## S-Hexylglutathione

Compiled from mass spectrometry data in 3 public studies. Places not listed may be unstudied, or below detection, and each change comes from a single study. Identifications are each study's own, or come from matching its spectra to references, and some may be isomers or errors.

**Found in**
larva (Danio rerio); 1 study
blood (Homo sapiens); 1 study
blood plasma (Homo sapiens); 1 study
feces (Homo sapiens); 1 study